**PA2826 Glutathione peroxidase, Pseudomonas aeruginosa**

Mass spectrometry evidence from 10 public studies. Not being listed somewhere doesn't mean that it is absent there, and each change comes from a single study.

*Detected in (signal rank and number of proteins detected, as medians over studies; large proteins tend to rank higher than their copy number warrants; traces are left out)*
• cultured cells; rank 1200 of 3100 (8 studies, middle half 1100 to 1400)
• cultured cells (Pseudomonas aeruginosa with Pseudomonas phage phiKZ); rank 1500 of 3300 (1 study)
• cultured cells (Pseudomonas aeruginosa with Pseudomonas phage WCHPA-P1); rank 1900 of 3400 (1 study)
• intracellular in epithelial cells (Pseudomonas aeruginosa with Homo sapiens); rank 2300 of 4200 (1 study)

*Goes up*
• hydrogen peroxide (2 h) vs untreated 2 h control — Pseudomonas aeruginosa clinical isolate LESB58 grown in cation-adjusted Mueller-Hinton broth — 1.6-fold (n=4)
• carbenicillin (4 h) vs untreated 4 h control — Pseudomonas aeruginosa clinical isolate LESB58 grown in cation-adjusted Mueller-Hinton broth — 2.1-fold (n=4)

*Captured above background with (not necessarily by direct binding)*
• heme probe IW02 vs DMSO — probe-labelled, biotin-enriched proteins from Pseudomonas aeruginosa PAO1 cells — 3.5-fold (n=4)
• heme probe IW28 vs DMSO — probe-labelled, biotin-enriched proteins from Pseudomonas aeruginosa PAO1 cells — 2.1-fold (n=4)